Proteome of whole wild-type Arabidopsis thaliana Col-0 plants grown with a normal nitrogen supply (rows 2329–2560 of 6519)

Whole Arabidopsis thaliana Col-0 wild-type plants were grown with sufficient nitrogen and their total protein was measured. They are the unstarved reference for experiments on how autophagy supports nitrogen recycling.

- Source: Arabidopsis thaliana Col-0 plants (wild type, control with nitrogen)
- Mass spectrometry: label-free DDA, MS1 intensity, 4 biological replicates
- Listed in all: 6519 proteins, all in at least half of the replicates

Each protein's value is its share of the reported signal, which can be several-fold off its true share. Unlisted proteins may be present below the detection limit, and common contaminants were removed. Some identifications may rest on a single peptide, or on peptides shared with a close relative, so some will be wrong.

| gene name | description | abundance (ppm) |
| --- | --- | --- |
| SMD1B | Small nuclear ribonucleoprotein SmD1b | 34 |
| PDX2 | Probable pyridoxal 5'-phosphate synthase subunit PDX2 | 34 |
| At3g51000 | soluble epoxide hydrolase | 34 |
| AT4G10030.1 | Alpha/beta hydrolase domain 11 | 34 |
| At5g48020 | 2-oxoglutarate (2OG) and Fe(II)-dependent oxygenase superfamily protein | 34 |
| At2g35605 | (thale cress) hypothetical protein | 34 |
| FAD-OXR | Berberine bridge enzyme-like 22 | 34 |
| BXL7 | Probable beta-D-xylosidase 7 | 34 |
| STL2P | SEC12-like protein 2 | 34 |
| At2g03510 | Expressed protein | 34 |
| UGT92A1 | UDP-glycosyltransferase 92A1 | 34 |
| GSTL2 | Glutathione S-transferase L2, chloroplastic | 34 |
| VAC14 | Protein VAC14 homolog | 34 |
| PTAC14 | Protein PLASTID TRANSCRIPTIONALLY ACTIVE 14 | 34 |
| MET1 | Protein MET1, chloroplastic | 34 |
| MTERF4 | Transcription termination factor MTERF4, chloroplastic | 34 |
| LYM1 | LysM domain-containing GPI-anchored protein 1 | 34 |
| CRA1 | 12S seed storage protein CRA1 | 34 |
| At4g37550 | Acetamidase/Formamidase family protein | 34 |
| AT5G11720.1 | alpha-glucosidase | 34 |
| CSY2 | Citrate synthase 2, peroxisomal | 34 |
| RABA1A | Ras-related protein RABA1a | 34 |
| At3g42628 | Phosphoenolpyruvate carboxylase | 34 |
| BPG2 | GTP-binding protein BRASSINAZOLE INSENSITIVE PALE GREEN 2, chloroplastic | 34 |
| THA2 | Probable low-specificity L-threonine aldolase 2 | 34 |
| AGO4 | Protein argonaute 4 | 34 |
| At1g70820 | phosphoglucomutase (alpha-D-glucose-1,6-bisphosphate-dependent) | 34 |
| SEC6 | Exocyst complex component SEC6 | 34 |
| At3g04650 | AT3g04650/F7O18_13 | 33 |
| BOU | Mitochondrial carnitine/acylcarnitine carrier-like protein | 33 |
| At5g11810 | Uncharacterized protein | 33 |
| At5g27450 | Mevalonate kinase | 33 |
| At2g30695 | peptidylprolyl isomerase | 33 |
| E1-BETA-2 | Pyruvate dehydrogenase E1 component subunit beta-3, chloroplastic | 33 |
| At4g24340 | At4g24340 | 33 |
| At3g04480 | Diphthine--ammonia ligase | 33 |
| At4g12130 | Putative transferase At4g12130, mitochondrial | 33 |
| At5g14680 | Adenine nucleotide alpha hydrolases-like superfamily protein | 33 |
| DRP3A | Dynamin-related protein 3A | 33 |
| VDAC4 | Mitochondrial outer membrane protein porin 4 | 33 |
| CPK4 | Calcium-dependent protein kinase 4 | 33 |
| RSZ22 | Serine/arginine-rich splicing factor RSZ22 | 33 |
| LSMT-L | [Fructose-bisphosphate aldolase]-lysine N-methyltransferase, chloroplastic | 33 |
| LIP1 | Lipoyl synthase, mitochondrial | 33 |
| CRR6 | Protein CHLORORESPIRATORY REDUCTION 6, chloroplastic | 33 |
| SCPL29 | Serine carboxypeptidase-like 29 | 33 |
| UAH | Ureidoglycolate hydrolase | 33 |
| At2g26780 | ARM repeat superfamily protein | 33 |
| GRF11 | 14-3-3-like protein GF14 omicron | 33 |
| GSTU7 | Glutathione S-transferase U7 | 33 |
| TPS25 | Terpenoid synthase 25 | 33 |
| UBC5 | Ubiquitin-conjugating enzyme E2 5 | 33 |
| RD21C | Probable cysteine protease RD21C | 33 |
| RPL27AC | Large ribosomal subunit protein uL15x | 33 |
| NBP35 | Cytosolic Fe-S cluster assembly factor NBP35 | 33 |
| UGT71D1 | UDP-glycosyltransferase 71D1 | 33 |
| RPL35 | Large ribosomal subunit protein bL35c | 33 |
| CPSF73-I | Cleavage and polyadenylation specificity factor subunit 3-I | 33 |
| UPF1 | Regulator of nonsense transcripts 1 homolog | 33 |
| SKL1 | Probable inactive shikimate kinase like 1, chloroplastic | 32 |
| At2g02050 | NADH dehydrogenase [ubiquinone] 1 beta subcomplex subunit 7 | 32 |
| NCA1 | Protein NCA1 | 32 |
| AT1G71920.6 | HISTIDINE BIOSYNTHESIS 6B | 32 |
| GLUTRBP | Glutamyl-tRNA reductase-binding protein, chloroplastic | 32 |
| URH2 | Probable uridine nucleosidase 2 | 32 |
| APP2 | Aminopeptidase P2 | 32 |
| At2g31060 | EMBRYO DEFECTIVE 2785 | 32 |
| At1g45015 | MD-2-related lipid recognition domain-containing protein | 32 |
| DIR6 | Dirigent protein 6 | 32 |
| SMD3B | Small nuclear ribonucleoprotein SmD3b | 32 |
| At1g78150 | (thale cress) hypothetical protein | 32 |
| At1g14710 | (thale cress) hypothetical protein | 32 |
| SUS4 | Sucrose synthase 4 | 32 |
| TMN3 | Transmembrane 9 superfamily member 3 | 32 |
| SNF4 | Sucrose nonfermenting 4-like protein | 32 |
| At5g10460 | At5g10460 | 32 |
| FMOGS-OX3 | Flavin-containing monooxygenase FMO GS-OX3 | 32 |
| FIB1 | rRNA 2'-O-methyltransferase fibrillarin 1 | 32 |
| RANGAP1 | RAN GTPase-activating protein 1 | 32 |
| AT5G47950.1 | HXXXD-type acyl-transferase family protein, BRASSINOSTEROID INACTIVATOR2 | 32 |
| PSD | Exportin-T | 32 |
| MCCB | Methylcrotonoyl-CoA carboxylase beta chain, mitochondrial | 32 |
| At3g23300 | Probable methyltransferase PMT1 | 32 |
| At5g11340 | N-terminal acetyltransferase 50 | 32 |
| At1g16870 | Small ribosomal subunit protein mS29 | 32 |
| At5g12950 | Proline-tRNA ligase (DUF1680) | 32 |
| IGMT1 | Indole glucosinolate O-methyltransferase 1 | 32 |
| GPP2 | (DL)-glycerol-3-phosphatase 2 | 32 |
| LYM2 | LysM domain-containing GPI-anchored protein 2 | 32 |
| KAT5 | 3-ketoacyl-CoA thiolase 5, peroxisomal | 32 |
| At2g33840 | Tyrosine--tRNA ligase 1, cytoplasmic | 32 |
| HOZ | Non-canonical heme oxygenase HOZ, chloroplastic | 32 |
| At2g45060 | Alanine-tRNA ligase | 31 |
| ndhO | NAD(P)H-quinone oxidoreductase subunit O, chloroplastic | 31 |
| RAD23A | Probable ubiquitin receptor RAD23a | 31 |
| DJ1D | Protein DJ-1 homolog D | 31 |
| GSTU8 | Glutathione S-transferase U8 | 31 |
| At4g26870 | Aspartate--tRNA ligase 1, cytoplasmic | 31 |
| PLDDELTA | Phospholipase D delta | 31 |
| At1g63610 | unknown protein | 31 |
| UBC13 | Ubiquitin-conjugating enzyme E2 13 | 31 |
| At3g09350 | Fes1A | 31 |
| At3g53970 | Probable proteasome inhibitor | 31 |
| ADNT1 | Mitochondrial adenine nucleotide transporter ADNT1 | 31 |
| UXS2 | UDP-glucuronic acid decarboxylase 2 | 31 |
| RPP3A | Large ribosomal subunit protein P3z | 31 |
| TIP2-1 | Aquaporin TIP2-1 | 31 |
| AT5G64420.1 |  | 31 |
| PUMPKIN | Uridylate kinase PUMPKIN, chloroplastic | 31 |
| PIFI | Protein POST-ILLUMINATION CHLOROPHYLL FLUORESCENCE INCREASE, chloroplastic | 31 |
| HDA5 | Histone deacetylase 5 | 31 |
| At2g20490 | H/ACA ribonucleoprotein complex subunit 3-like protein | 31 |
| At3g12080 | embryo defective 2738 | 31 |
| NUDT7 | Nudix hydrolase 7 | 31 |
| PPD4 | PsbP domain-containing protein 4, chloroplastic | 31 |
| At3g62310 | Probable pre-mRNA-splicing factor ATP-dependent RNA helicase DEAH2 | 31 |
| THY-1 | Bifunctional dihydrofolate reductase-thymidylate synthase 1 | 31 |
| ADF1 | Actin-depolymerizing factor 1 | 31 |
| At5g07030 | Peptidase A1 domain-containing protein | 31 |
| MAP1A | Methionine aminopeptidase 1A | 31 |
| PER44 | Peroxidase 44 | 31 |
| HOL3 | Probable thiol methyltransferase 2 | 30 |
| At1g22430 | Alcohol dehydrogenase-like 1 | 30 |
| GGR | Heterodimeric geranylgeranyl pyrophosphate synthase small subunit, chloroplastic | 30 |
| AT5G46020.1 | MUtant, Snc1-Enhancing, 7 | 30 |
| CYSD2 | Bifunctional L-3-cyanoalanine synthase/cysteine synthase D2 | 30 |
| CYP74A | Allene oxide synthase, chloroplastic | 30 |
| ATG3 | Autophagy-related protein 3 | 30 |
| Y14 | RNA-binding protein Y14 | 30 |
| 4CLL9 | 4-coumarate--CoA ligase-like 9 | 30 |
| TOM20-2 | Mitochondrial import receptor subunit TOM20-2 | 30 |
| At1g21850 | SKU5 similar 8 | 30 |
| SYP71 | Syntaxin-71 | 30 |
| At2g20280 | Zinc finger CCCH domain-containing protein 21 | 30 |
| PRS5 | Ribose-phosphate pyrophosphokinase 5, chloroplastic | 30 |
| At4g15545 | Uncharacterized protein At4g15545 | 30 |
| BAM2 | Beta-amylase 2, chloroplastic | 30 |
| DAPB1 | 4-hydroxy-tetrahydrodipicolinate reductase 1, chloroplastic | 30 |
| At4g11860 | Uncharacterized protein AT4g11860 | 30 |
| FKFBP | 6-phosphofructo-2-kinase/fructose-2,6-bisphosphatase | 30 |
| At2g25310 | ER membrane protein complex subunit-like protein (DUF2012) | 30 |
| PMK | Phosphomevalonate kinase, peroxisomal | 30 |
| FIM5 | Fimbrin-5 | 30 |
| VSP1 | Vegetative storage protein 1 | 30 |
| AP2M | AP-2 complex subunit mu | 30 |
| ASN3 | Asparagine synthetase [glutamine-hydrolyzing] 3 | 30 |
| At3g43710 | Putative F-box/kelch-repeat protein At3g43710 | 30 |
| At1g16210 | Coiled-coil domain-containing protein | 30 |
| VTI11 | Vesicle transport v-SNARE 11 | 30 |
| CYP19-2 | Peptidyl-prolyl cis-trans isomerase CYP19-2 | 30 |
| At3g51730 | Pulmonary surfactant-associated protein B | 30 |
| GC6 | Golgin candidate 6 | 30 |
| SCPL8 | Serine carboxypeptidase-like 8 | 30 |
| At5g15810 | tRNA (guanine(26)-N(2))-dimethyltransferase 1 | 30 |
| At5g17000 | 2-alkenal reductase [NAD(P)(+)] | 29 |
| SYP121 | Syntaxin-121 | 29 |
| PAL2 | Phenylalanine ammonia-lyase 2 | 29 |
| DEGP11 | Putative protease Do-like 11, mitochondrial | 29 |
| ISE2 | DExH-box ATP-dependent RNA helicase DExH15 chloroplastic | 29 |
| PGLP2 | Phosphoglycolate phosphatase 2 | 29 |
| LSM6B | Sm-like protein LSM36B | 29 |
| AT3G44100.1 |  | 29 |
| At5g02740 | Uncharacterized protein At5g02740 | 29 |
| RGGA | RGG repeats nuclear RNA binding protein A | 29 |
| RPS9C | Small ribosomal subunit protein uS4y | 29 |
| PAE2 | Proteasome subunit alpha type-5-B | 29 |
| At4g02340 | soluble epoxide hydrolase | 29 |
| PRA1D | PRA1 family protein D | 29 |
| ALY2 | THO complex subunit 4B | 29 |
| At1g03030 | (thale cress) hypothetical protein | 29 |
| SYCO | Cysteine--tRNA ligase, chloroplastic/mitochondrial | 29 |
| SPPA | Serine protease SPPA, chloroplastic | 29 |
| At1g36280 | Adenylosuccinate lyase | 29 |
| At4g30010 | AT4g30010/F6G3_40 | 29 |
| RPP2D | Large ribosomal subunit protein P2w | 29 |
| At3g62810 | (thale cress) hypothetical protein | 29 |
| At1g12010 | 1-aminocyclopropane-1-carboxylate oxidase 3 | 29 |
| At3g10020 | HYPOXIA RESPONSE UNKNOWN PROTEIN 26 | 29 |
| AAE17 | Probable acyl-activating enzyme 17, peroxisomal | 29 |
| At3g23620 | Ribosome production factor 2 homolog | 29 |
| At5g24710 | Transducin/WD40-2 Protien | 28 |
| KAS | 3-oxoacyl-[acyl-carrier-protein] synthase, mitochondrial | 28 |
| PSAK | Photosystem I reaction center subunit psaK, chloroplastic | 28 |
| D2HGDH | D-2-hydroxyglutarate dehydrogenase, mitochondrial | 28 |
| At1g33680 | KH domain-containing protein | 28 |
| At4g16800 | Probable enoyl-CoA hydratase 2, mitochondrial | 28 |
| RAD23B | Ubiquitin receptor RAD23b | 28 |
| MIND1 | Septum site-determining protein minD homolog, chloroplastic | 28 |
| At1g27330 | (thale cress) hypothetical protein | 28 |
| PER23 | Peroxidase 23 | 28 |
| SCPL23 | Putative serine carboxypeptidase-like 23 | 28 |
| CYTB5-C | Cytochrome B5 isoform C | 28 |
| TOC34 | Translocase of chloroplast 34, chloroplastic | 28 |
| CURT1B | Protein CURVATURE THYLAKOID 1B, chloroplastic | 28 |
| SEC5A | Exocyst complex component SEC5A | 28 |
| CBSCBSPB1 | CBS domain-containing protein CBSCBSPB1 | 28 |
| RRP44A | Exosome complex exonuclease RRP44 homolog A | 28 |
| UXS5 | UDP-glucuronic acid decarboxylase 5 | 28 |
| PTAC6 | PLASTID TRANSCRIPTIONALLY ACTIVE protein 6, chloroplastic | 28 |
| BSK7 | Serine/threonine-protein kinase BSK7 | 28 |
| At2g33845 | Expressed protein | 28 |
| APK1 | Adenylyl-sulfate kinase 1, chloroplastic | 28 |
| EPSIN2 | Clathrin interactor EPSIN 2 | 28 |
| RHIP1 | RGS1-HXK1-interacting protein 1 | 28 |
| GYRA | DNA gyrase subunit A, chloroplastic/mitochondrial | 28 |
| At4g26310 | Elongation factor P (EF-P) family protein | 28 |
| KIN10 | SNF1-related protein kinase catalytic subunit alpha KIN10 | 28 |
| CM1 | Chorismate mutase 1, chloroplastic | 28 |
| GID8 | Protein GID8 homolog | 28 |
| KEA2 | K(+) efflux antiporter 2, chloroplastic | 28 |
| AOC2 | Allene oxide cyclase 2, chloroplastic | 28 |
| At3g14920 | Peptide N-acetyl-beta-D-glucosaminyl asparaginase amidase A N-terminal domain-containing protein | 28 |
| At5g08180 | H/ACA ribonucleoprotein complex subunit 2-like protein | 28 |
| AT2G18740.1 | PORCUPINE, Sm protein E1 | 28 |
| HISN7 | Bifunctional phosphatase IMPL2, chloroplastic | 28 |
| At1g29350 | RNA polymerase II degradation factor-like protein (DUF1296) | 28 |
| At5g48220 | indole-3-glycerol-phosphate synthase | 28 |
| At3g47070 | Uncharacterized protein At3g47070 | 28 |
| HSP90-4 | Heat shock protein 90-4 | 28 |
| SNX1 | Sorting nexin 1 | 28 |
| NUA | Nuclear-pore anchor | 28 |
| CCD1 | Carotenoid 9,10(9',10')-cleavage dioxygenase 1 | 28 |
| At2g33220 | NADH dehydrogenase [ubiquinone] 1 alpha subcomplex subunit 13-B | 27 |
| OTU1 | OVARIAN TUMOR DOMAIN-containing deubiquitinating enzyme 1 | 27 |
| AT3G07750.1 | ribosomal RNA processing 42 | 27 |
| CCR4-1 | Carbon catabolite repressor protein 4 homolog 1 | 27 |
| BGLU16 | Beta-glucosidase 16 | 27 |
| ACCT1 | Acetyl-CoA acetyltransferase 1 | 27 |
| YIP4B | Protein YIP4b | 27 |
| PMAT1 | Phenolic glucoside malonyltransferase 1 | 27 |
| At5g18800 | NADH dehydrogenase [ubiquinone] 1 alpha subcomplex subunit 8-B | 27 |
| AIG2C | Protein AIG2 C | 27 |